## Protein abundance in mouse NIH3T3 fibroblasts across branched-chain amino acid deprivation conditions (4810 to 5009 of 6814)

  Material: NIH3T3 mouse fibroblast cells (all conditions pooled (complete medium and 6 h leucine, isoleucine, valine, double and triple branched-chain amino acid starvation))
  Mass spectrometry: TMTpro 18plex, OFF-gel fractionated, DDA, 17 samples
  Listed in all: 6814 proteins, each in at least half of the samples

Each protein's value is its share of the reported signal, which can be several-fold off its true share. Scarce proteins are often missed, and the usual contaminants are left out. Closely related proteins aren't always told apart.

4810. Baculoviral IAP repeat-containing protein 1b (Naip2) — 9.7 ppm
4811. ADP-ribosylhydrolase ARH3 (Adprs) — 9.7 ppm
4812. Friend virus susceptibility protein 1 (Fv1) — 9.7 ppm
4813. Histone lysine demethylase PHF8 (Phf8) — 9.7 ppm
4814. Death domain-associated protein 6 (Daxx) — 9.7 ppm
4815. Zinc finger protein 592 (Znf592) — 9.7 ppm
4816. WD and tetratricopeptide repeats protein 1 (Wdtc1) — 9.7 ppm
4817. YTH domain-containing family protein 1 (Ythdf1) — 9.7 ppm
4818. Ubiquitin-like protein 7 (Ubl7) — 9.7 ppm
4819. Non-structural maintenance of chromosomes element 3 homolog (Nsmce3) — 9.7 ppm
4820. DNA polymerase lambda (Poll) — 9.7 ppm
4821. GPN-loop GTPase 3 (Gpn3) — 9.7 ppm
4822. AN1-type zinc finger protein 5 (Zfand5) — 9.7 ppm
4823. RNA polymerase II subunit A C-terminal domain phosphatase SSU72 (Ssu72) — 9.7 ppm
4824. Serine protease FAM111A (Fam111a) — 9.7 ppm
4825. Immunity-related GTPase family Q protein (Irgq) — 9.7 ppm
4826. Choline transporter-like protein 2 (Slc44a2) — 9.6 ppm
4827. BTB/POZ domain-containing protein KCTD9 (Kctd9) — 9.6 ppm
4828. DNA polymerase kappa (Polk) — 9.6 ppm
4829. Inositol 1,4,5-trisphosphate-gated calcium channel ITPR2 (Itpr2) — 9.6 ppm
4830. AT-rich interactive domain-containing protein 4B (Arid4b) — 9.6 ppm
4831. Transcription factor E3 (Tfe3) — 9.6 ppm
4832. Probable helicase senataxin (Setx) — 9.6 ppm
4833. Beta/gamma crystallin domain-containing protein 3 (Crybg3) — 9.6 ppm
4834. N-acylneuraminate cytidylyltransferase (Cmas) — 9.6 ppm
4835. Prosalusin (Tor2a) — 9.5 ppm
4836. Metal transporter CNNM3 (Cnnm3) — 9.5 ppm
4837. WD repeat-containing protein 76 (Wdr76) — 9.5 ppm
4838. Protein FAM76B (Fam76b) — 9.5 ppm
4839. Short transient receptor potential channel 4-associated protein (Trpc4ap) — 9.5 ppm
4840. Centrosomal protein of 152 kDa (Cep152) — 9.5 ppm
4841. Probable tRNA(His) guanylyltransferase (Thg1l) — 9.5 ppm
4842. Ubiquitin carboxyl-terminal hydrolase 3 (Usp3) — 9.5 ppm
4843. NHL repeat-containing protein 3 (Nhlrc3) — 9.4 ppm
4844. Receptor-type tyrosine-protein phosphatase gamma (Ptprg) — 9.4 ppm
4845. TBC1 domain family member 1 (Tbc1d1) — 9.4 ppm
4846. Leucine zipper putative tumor suppressor 2 (Lzts2) — 9.4 ppm
4847. Nrf1 protein (Nrf1) — 9.4 ppm
4848. Arylamine N-acetyltransferase 2 (Nat2) — 9.4 ppm
4849. DNA-dependent protein kinase catalytic subunit (Prkdc) — 9.4 ppm
4850. CD276 antigen (Cd276) — 9.4 ppm
4851. Golgi phosphoprotein 3-like (Golph3l) — 9.4 ppm
4852. non-specific serine/threonine protein kinase (Obscn) — 9.4 ppm
4853. Hydroxysteroid dehydrogenase-like protein 2 (Hsdl2) — 9.4 ppm
4854. Myosin light chain 6B (Myl6b) — 9.4 ppm
4855. Microspherule protein 1 (Mcrs1) — 9.4 ppm
4856. RAD50-interacting protein 1 (Rint1) — 9.4 ppm
4857. G-protein-signaling modulator 1 (Gpsm1) — 9.4 ppm
4858. Tumor necrosis factor alpha-induced protein 2 (Tnfaip2) — 9.4 ppm
4859. Histone-lysine N-methyltransferase SUV39H2 (Suv39h2) — 9.3 ppm
4860. Actin-related protein 2/3 complex subunit 1A (Arpc1a) — 9.3 ppm
4861. Peroxisomal ATPase PEX1 (Pex1) — 9.3 ppm
4862. Hypoxia-inducible factor 1-alpha inhibitor (Hif1an) — 9.3 ppm
4863. Membralin (Tmem259) — 9.3 ppm
4864. Forkhead box protein K2 (Foxk2) — 9.3 ppm
4865. Islet cell autoantigen 1 (Ica1) — 9.3 ppm
4866. Kinesin-like protein KIF16B (Kif16b) — 9.3 ppm
4867. Cyclin-dependent kinase inhibitor 1B (Cdkn1b) — 9.3 ppm
4868. Regulator of G-protein signaling 20 (Rgs20) — 9.2 ppm
4869. Phosphatidylinositol 4,5-bisphosphate 3-kinase catalytic subunit alpha isoform (Pik3ca) — 9.2 ppm
4870. WD repeat-containing protein 37 (Wdr37) — 9.2 ppm
4871. Metal transporter CNNM2 (Cnnm2) — 9.2 ppm
4872. UDP-N-acetylglucosamine transferase subunit ALG14 (Alg14) — 9.2 ppm
4873. Katanin p80 WD40 repeat-containing subunit B1 (Katnb1) — 9.2 ppm
4874. GRIP and coiled-coil domain-containing protein 1 (Gcc1) — 9.2 ppm
4875. Glucocorticoid modulatory element-binding protein 2 (Gmeb2) — 9.2 ppm
4876. 12S rRNA N(4)-cytidine methyltransferase METTL15 (Mettl15) — 9.2 ppm
4877. Ribosomal oxygenase 1 (Riox1) — 9.2 ppm
4878. Phosphatidylinositol 4-kinase beta (Pi4kb) — 9.2 ppm
4879. LIM domain-containing protein 2 (Limd2) — 9.2 ppm
4880. Activator protein 4 (Tfap4) — 9.1 ppm
4881. ATP-dependent RNA helicase DDX55 (Ddx55) — 9.1 ppm
4882. Epiplakin (Eppk1) — 9.1 ppm
4883. LIM domain-containing protein ajuba (Ajuba) — 9.1 ppm
4884. Glioma pathogenesis-related protein 1 (Glipr1) — 9.1 ppm
4885. Dynein, axonemal, heavy chain 10 (Dnah10) — 9.1 ppm
4886. UPF0449 protein C19orf25 homolog (Q9D7E4) — 9.1 ppm
4887. Immunoglobulin superfamily member 8 (Igsf8) — 9.1 ppm
4888. Multiple coagulation factor deficiency protein 2 homolog (Mcfd2) — 9.1 ppm
4889. Katanin p60 ATPase-containing subunit A1 (Katna1) — 9.1 ppm
4890. Mitochondrial ribonuclease P catalytic subunit (Prorp) — 9.1 ppm
4891. PAX-interacting protein 1 (Paxip1) — 9 ppm
4892. Rab5 GDP/GTP exchange factor (Rabgef1) — 9 ppm
4893. Transporter (Slc6a8) — 9 ppm
4894. Intraflagellar transport protein 22 homolog (Ift22) — 9 ppm
4895. Syntaxin-18 (Stx18) — 9 ppm
4896. Kinetochore-associated protein DSN1 homolog (Dsn1) — 9 ppm
4897. Mediator of RNA polymerase II transcription subunit 28 (Med28) — 9 ppm
4898. DNA helicase (Blm) — 9 ppm
4899. Leucine-rich repeat-containing protein 14 (Lrrc14) — 9 ppm
4900. Rap guanine nucleotide exchange factor (GEF) 6 (Rapgef6) — 9 ppm
4901. VWFA and cache domain-containing protein 1 (Cachd1) — 8.9 ppm
4902. Octanoyl-[acyl-carrier-protein]:protein N-octanoyltransferase LIPT2, mitochondrial (Lipt2) — 8.9 ppm
4903. Serine/threonine-protein phosphatase 4 regulatory subunit 3B (Ppp4r3b) — 8.9 ppm
4904. ERI1 exoribonuclease 3 (Eri3) — 8.9 ppm
4905. Zinc transporter ZIP11 (Slc39a11) — 8.9 ppm
4906. diacylglycerol kinase (ATP) (Dgke) — 8.9 ppm
4907. Frizzled-2 (Fzd2) — 8.9 ppm
4908. Probable RNA polymerase II nuclear localization protein SLC7A6OS (Slc7a6os) — 8.9 ppm
4909. Fumarylacetoacetase (Fah) — 8.9 ppm
4910. N-acetylglucosaminyldiphosphodolichol N-acetylglucosaminyltransferase (Glt28d2) — 8.9 ppm
4911. Aprataxin (Aptx) — 8.9 ppm
4912. Collagen alpha-2(V) chain (Col5a2) — 8.9 ppm
4913. MAU2 chromatid cohesion factor homolog (Mau2) — 8.8 ppm
4914. Cold-inducible RNA-binding protein (Cirbp) — 8.8 ppm
4915. Vinexin (Sorbs3) — 8.8 ppm
4916. Leucine-rich repeat serine/threonine-protein kinase 1 (Lrrk1) — 8.8 ppm
4917. 1-phosphatidylinositol 4,5-bisphosphate phosphodiesterase delta-3 (Plcd3) — 8.8 ppm
4918. 39S ribosomal protein L43, mitochondrial (Mrpl43) — 8.8 ppm
4919. Cytosolic iron-sulfur assembly component 2A (Ciao2a) — 8.8 ppm
4920. Fibulin-1 (Fbln1) — 8.8 ppm
4921. Transmembrane protein 234 (Tmem234) — 8.8 ppm
4922. Ankyrin repeat domain-containing protein 11 (Ankrd11) — 8.8 ppm
4923. WD repeat and FYVE domain-containing protein 3 (Wdfy3) — 8.8 ppm
4924. Desumoylating isopeptidase 1 (Desi1) — 8.8 ppm
4925. Phosphatidate cytidylyltransferase, mitochondrial (Tamm41) — 8.8 ppm
4926. Transmembrane protein 14C (Tmem14c) — 8.7 ppm
4927. LYR motif-containing protein 2 (Lyrm2) — 8.7 ppm
4928. Guanine nucleotide exchange protein SMCR8 (Smcr8) — 8.7 ppm
4929. PHD finger protein 21A (Phf21a) — 8.7 ppm
4930. RING-type E3 ubiquitin transferase (Cbll1) — 8.7 ppm
4931. Rho guanine nucleotide exchange factor 18 (Arhgef18) — 8.7 ppm
4932. CAAX prenyl protease 2 (Rce1) — 8.7 ppm
4933. Uncharacterized protein C6orf47 homolog (D17h6s53e) — 8.7 ppm
4934. NADH dehydrogenase [ubiquinone] 1 beta subcomplex subunit 5, mitochondrial (Ndufb5) — 8.7 ppm
4935. GRIP1-associated protein 1 (Gripap1) — 8.7 ppm
4936. Sarcosine dehydrogenase, mitochondrial (Sardh) — 8.7 ppm
4937. EGF domain-specific O-linked N-acetylglucosamine transferase (Eogt) — 8.7 ppm
4938. Chromodomain-helicase-DNA-binding protein 6 (Chd6) — 8.7 ppm
4939. Gamma-enolase (Eno2) — 8.7 ppm
4940. Transmembrane protein 47 (Tmem47) — 8.7 ppm
4941. non-specific serine/threonine protein kinase (Eif2ak4) — 8.7 ppm
4942. Protein C-mannosyl-transferase DPY19L1 (Dpy19l1) — 8.7 ppm
4943. FXYD domain-containing ion transport regulator (Fxyd5) — 8.7 ppm
4944. Coatomer subunit zeta-2 (Copz2) — 8.7 ppm
4945. Signal recognition particle subunit SRP54 (Srp54) — 8.7 ppm
4946. Elongation of very long chain fatty acids protein (Elovl1) — 8.7 ppm
4947. MAGUK p55 subfamily member 7 (Mpp7) — 8.6 ppm
4948. Partitioning defective 6 homolog beta (Pard6b) — 8.6 ppm
4949. Heat shock-related 70 kDa protein 2 (Hspa2) — 8.6 ppm
4950. Sentrin-specific protease 7 (Senp7) — 8.6 ppm
4951. Nuclear receptor 2C2-associated protein (Nr2c2ap) — 8.6 ppm
4952. GPALPP motifs-containing protein 1 (Gpalpp1) — 8.6 ppm
4953. Junctional cadherin 5-associated protein (Jcad) — 8.6 ppm
4954. Thioredoxin-related transmembrane protein 4 (Tmx4) — 8.6 ppm
4955. Ras-related protein Rab-27B (Rab27b) — 8.6 ppm
4956. Bifunctional 3'-5' exonuclease/ATP-dependent helicase WRN (Wrn) — 8.6 ppm
4957. Mediator of RNA polymerase II transcription subunit 9 (Med9) — 8.6 ppm
4958. Cyclin-Y-like protein 1 (Ccnyl1) — 8.6 ppm
4959. Adenomatosis polyposis coli (Apc) — 8.6 ppm
4960. Nucleoside diphosphate kinase homolog 7 (Nme7) — 8.6 ppm
4961. Claudin-12 (Cldn12) — 8.6 ppm
4962. Spindlin-1 (Spin1) — 8.6 ppm
4963. TAF5-like RNA polymerase II p300/CBP-associated factor-associated factor 65 kDa subunit 5L (Taf5l) — 8.6 ppm
4964. Signal peptide peptidase-like 2B (Sppl2b) — 8.5 ppm
4965. High affinity copper uptake protein 1 (Slc31a1) — 8.5 ppm
4966. Disks large homolog 5 (Dlg5) — 8.5 ppm
4967. Ribonuclease T2-B (Rnaset2b) — 8.5 ppm
4968. Arf-GAP with GTPase, ANK repeat and PH domain-containing protein 3 (Agap3) — 8.5 ppm
4969. Interferon gamma receptor 1 (Ifngr1) — 8.5 ppm
4970. Segment polarity protein dishevelled homolog DVL-1 (Dvl1) — 8.5 ppm
4971. CCR4-NOT transcription complex subunit 6 (Cnot6) — 8.5 ppm
4972. RIKEN cDNA 2310061I04 gene (2310061I04Rik) — 8.5 ppm
4973. A-kinase anchor protein 8-like (Akap8l) — 8.5 ppm
4974. Conserved oligomeric Golgi complex subunit 3 (Cog3) — 8.5 ppm
4975. NADH dehydrogenase [ubiquinone] iron-sulfur protein 8, mitochondrial (Ndufs8) — 8.5 ppm
4976. U4/U6.U5 small nuclear ribonucleoprotein 27 kDa protein (Snrnp27) — 8.5 ppm
4977. Bcl2-associated agonist of cell death (Bad) — 8.5 ppm
4978. Neurobeachin (Nbea) — 8.5 ppm
4979. CD200 antigen (Cd200) — 8.5 ppm
4980. EPM2A-interacting protein 1 (Epm2aip1) — 8.5 ppm
4981. Vitamin K-dependent gamma-carboxylase (Ggcx) — 8.5 ppm
4982. Melanoma-associated antigen D1 (Maged1) — 8.5 ppm
4983. Ubiquinone biosynthesis O-methyltransferase, mitochondrial (Coq3) — 8.4 ppm
4984. Methyl-CpG-binding domain protein 2 (Mbd2) — 8.4 ppm
4985. Limbin (Evc2) — 8.4 ppm
4986. Snurportin-1 (Snupn) — 8.4 ppm
4987. CMP-N-acetylneuraminate-beta-galactosamide-alpha-2,3-sialyltransferase 1 (St3gal1) — 8.4 ppm
4988. Legumain (Lgmn) — 8.4 ppm
4989. Acyl-coenzyme A thioesterase 8 (Acot8) — 8.4 ppm
4990. Flap endonuclease GEN homolog 1 (Gen1) — 8.4 ppm
4991. tRNA-dihydrouridine(16/17) synthase [NAD(P)(+)]-like (Dus1l) — 8.4 ppm
4992. ERC protein 2 (Erc2) — 8.4 ppm
4993. Mitochondrial protein C2orf69 homolog (Q9D9H8) — 8.4 ppm
4994. Autophagy-related protein 2 homolog A (Atg2a) — 8.4 ppm
4995. Peroxisomal assembly protein PEX3 (Pex3) — 8.4 ppm
4996. Palmitoyl-protein thioesterase 1 (Ppt1) — 8.3 ppm
4997. Translation factor Guf1, mitochondrial (Guf1) — 8.3 ppm
4998. Cyclin-dependent kinase inhibitor 1 (Cdkn1a) — 8.3 ppm
4999. Angiomotin-like protein 2 (Amotl2) — 8.3 ppm
5000. Mediator of RNA polymerase II transcription subunit 8 (Med8) — 8.3 ppm
5001. Patatin-like phospholipase domain-containing protein 7 (Pnpla7) — 8.3 ppm
5002. Eukaryotic translation initiation factor 2-alpha kinase 3 (Eif2ak3) — 8.3 ppm
5003. Lysine-specific demethylase PHF2 (Phf2) — 8.3 ppm
5004. E3 ubiquitin-protein transferase MAEA (Maea) — 8.3 ppm
5005. Outer kinetochore KNL1 complex subunit KNL1 (Knl1) — 8.3 ppm
5006. Ferritin (Fthl17c) — 8.3 ppm
5007. Ceramide synthase 6 (Cers6) — 8.3 ppm
5008. Small ribosomal subunit protein bS21m (Mrps21) — 8.3 ppm
5009. Kelch-like protein 35 (Klhl35) — 8.3 ppm